# Tripartite motif-containing protein 42 (Trim42) in Mus musculus [Q9D2H5]

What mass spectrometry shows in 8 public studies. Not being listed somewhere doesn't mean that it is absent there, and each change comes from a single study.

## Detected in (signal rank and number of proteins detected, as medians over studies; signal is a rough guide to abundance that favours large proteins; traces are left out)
cardiomyocytes | rank 1100 of 5500 (1 study)
sperm | rank 2600 of 4700 (2 studies, 1600 to 3600)
CD4+ T cells | rank 3600 of 7100 (1 study)
testis | rank 4100 of 7200 (2 studies, 3600 to 4700)

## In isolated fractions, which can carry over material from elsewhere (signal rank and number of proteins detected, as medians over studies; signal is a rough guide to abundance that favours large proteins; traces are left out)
striatum, synaptosomes | rank 1900 of 7800 (1 study)

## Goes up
cold (5 °C) vs thermoneutral (30 °C), 3 weeks — subcutaneous white adipose tissue of male C57BL/6J mice — 1.5-fold (n=5)